Escherichia coli clpP – ATP-dependent Clp protease proteolytic subunit

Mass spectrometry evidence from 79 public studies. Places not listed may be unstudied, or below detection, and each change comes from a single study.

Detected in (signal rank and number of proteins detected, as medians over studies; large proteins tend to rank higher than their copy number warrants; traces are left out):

- cultured cells (Escherichia coli with Escherichia phage hildybeyeler)	#260 of 2400 (1 study)
- cultured cells (Escherichia coli with Piromyces finnis)	#260 of 1600 (1 study)
- cultured cells (Escherichia coli with Eggerthella lenta)	#270 of 1300 (1 study)
- cultured cells	#330 of 1600 (66 studies, middle half 260 to 560)
- adhered cells	#290 of 1000 (1 study)
- cultured cells (Escherichia coli with Escherichia virus T7)	#950 of 2700 (1 study)
- biofilm	#890 of 2200 (2 studies, 250 to 1500)
- SNU-C5 cells (Homo sapiens with Escherichia coli)	#6200 of 9100 (1 study)

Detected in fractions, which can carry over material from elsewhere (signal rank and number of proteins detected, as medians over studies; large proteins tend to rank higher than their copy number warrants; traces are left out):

- cultured cells, soluble high molecular weight fraction	#100 of 1800 (1 study)
- cultured cells, soluble fraction	#180 of 2100 (1 study)
- culture medium (Escherichia phage lambda with Escherichia coli)	#240 of 1500 (1 study)
- cultured cells, 20S particles	#250 of 1100 (1 study)
- cultured cells, insoluble fraction	#420 of 2000 (2 studies, 300 to 530)

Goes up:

- dnaKJ deletion vs wild type [Escherichia coli MG1655 cells grown in LB]: 2× (n=2)
- dnaKJ and lon deletion vs wild type [Escherichia coli MG1655 cells grown in LB]: 2.4× (n=2)
- editing-deficient IleRS vs wild-type IleRS, both with clpB deletion and norvaline added [Escherichia coli K-12 cells]: 1.8× (n=4)
- norvaline added vs no addition, editing-deficient IleRS with clpB deletion [Escherichia coli K-12 cells]: 2.5× (n=4)
- periplasmic hGH production (DsbA signal peptide) vs empty vector [Escherichia coli W3110 Δrha cells carrying a rhamnose-inducible expression vector, grown in LB]: 2.5× (n=3)
- periplasmic hGH production (OmpA signal peptide) vs empty vector [Escherichia coli W3110 Δrha cells carrying a rhamnose-inducible expression vector, grown in LB]: 2.3× (n=3)
- mnmA deletion vs wild type [Escherichia coli BW25113 cells grown anaerobically in LB with nitrate]: 1.5× (n=3)
- evolved K4Me1 vs K4e parental strain, during mevalonate production [engineered formatotrophic Escherichia coli K4 strains carrying the mevalonate pathway plasmid]: 1.6× (n=4)
- stationary phase (22 h) vs exponential phase (3 h) [Escherichia coli BLR(DE3) cells grown in Luria Bertani broth]: 2.8× (n=5)
- EPEC-0 infection (2 h) vs uninfected [human SNU-C5 colorectal cancer cells]: 10× (n=2)
- EPEC-1 infection (2 h) vs uninfected [human SNU-C5 colorectal cancer cells]: 49× (n=2)
- EPEC-2 infection (2 h) vs uninfected [human SNU-C5 colorectal cancer cells]: 37× (n=2)
- EPEC-1 TirAA infection (2 h) vs uninfected [human SNU-C5 colorectal cancer cells]: 54× (n=2)

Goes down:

- 90 min outgrowth vs stationary phase (0 min) [Escherichia coli K-12 cells growing in LB]: 1.5× (n=2)

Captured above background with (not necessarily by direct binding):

- phosphohistidine analog probe pull-down vs methyl control probe pull-down [photoaffinity probe streptavidin pull-downs from Escherichia coli K-12 lysate]: 4× (n=3)
- DXPS-ABP 1 adduct pull-down vs biotin control [pull-downs from Escherichia coli MG1655 lysate with immobilized DXPS-ABP 1 adducts]: 2× (n=3, technical repeats)

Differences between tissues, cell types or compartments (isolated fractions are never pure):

- outer membrane vesicles vs parent whole bacteria [Escherichia coli cultured cells]: 5.4× lower (n=3)